Title: Bacteroides thetaiotaomicron nusG – Transcription termination/antitermination protein NusG

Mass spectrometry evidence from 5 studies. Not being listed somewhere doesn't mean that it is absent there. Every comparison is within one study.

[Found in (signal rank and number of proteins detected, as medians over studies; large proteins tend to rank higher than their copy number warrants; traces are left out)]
cultured cells (Bacteroides thetaiotaomicron with Agathobacter rectalis); rank 220 of 2000 (1 study)
cultured cells; rank 220 of 1900 (4 studies, 160 to 780)

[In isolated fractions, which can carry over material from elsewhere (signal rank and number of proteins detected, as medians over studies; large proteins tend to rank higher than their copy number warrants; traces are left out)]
cultured cells, membranes; rank 740 of 3200 (1 study)

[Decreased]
egg-white protein vs glucose as sole carbon source, in Bacteroides thetaiotaomicron VPI-5482 cultures in minimal medium: 2.5× (n=3)
mucin vs glucose as sole carbon source, in Bacteroides thetaiotaomicron VPI-5482 cultures in minimal medium: 1.9× (n=3)
soy protein vs glucose as sole carbon source, in Bacteroides thetaiotaomicron VPI-5482 cultures in minimal medium: 1.8× (n=3)
egg-white protein vs yeast protein as sole carbon source, in Bacteroides thetaiotaomicron VPI-5482 cultures in minimal medium: 1.7× (n=4)